At5g23400 ((thale cress) hypothetical protein) in Arabidopsis thaliana

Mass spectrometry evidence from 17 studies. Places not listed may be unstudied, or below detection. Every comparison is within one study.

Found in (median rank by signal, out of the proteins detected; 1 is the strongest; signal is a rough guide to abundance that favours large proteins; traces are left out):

  seed | #1600 of 7800 (1 study)
  cultured cells | #1300 of 5100 (2 studies, 1200 to 1500)
  root | #2200 of 7100 (4 studies, 1000 to 4000)
  shoot | #2200 of 6100 (2 studies, 1800 to 2500)
  cell suspension culture | #2400 of 4800 (1 study)
  seedling | #2900 of 5200 (4 studies, 2000 to 3000)

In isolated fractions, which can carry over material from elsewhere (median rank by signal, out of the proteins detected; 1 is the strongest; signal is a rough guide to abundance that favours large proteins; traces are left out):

  leaf, cell wall | #280 of 2300 (1 study)
  seed, monosomes | #1000 of 6300 (1 study)
  inflorescence, nuclei-enriched extract | #860 of 3200 (1 study)
  seed, polysomes | #1600 of 6400 (1 study)

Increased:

  carbon starvation vs control with carbon [Arabidopsis thaliana Col-0 plants]: 2.7× (n=4)

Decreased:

  72 h white light vs 0 h (etiolated) [whole seedlings of Arabidopsis thaliana Col-0 grown 3 days in the dark]: 1.9× (n=3)
  96 h white light vs 0 h (etiolated) [whole seedlings of Arabidopsis thaliana Col-0 grown 3 days in the dark]: 1.8× (n=3)
  150 mM NaCl for 2 days vs untreated, in Col-0 [seedlings of Arabidopsis thaliana Col-0]: 1.7× (n=3)

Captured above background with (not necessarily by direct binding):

  AtGRP7 RNA bait pull-down vs empty beads [AtGRP7 RNA-bait pull-downs from nuclear protein extract of Arabidopsis thaliana seedlings vs empty-bead pull-downs from nuclear protein extract of Arabidopsis thaliana seedlings]: 58× (n=4)
  pri-miR159a stem-loop RNA pull-down vs empty beads [streptavidin bead pull-downs of nucleoplasmic extracts from aerial parts of 14-day-old Arabidopsis thaliana Col-0 plants]: 20× (n=4)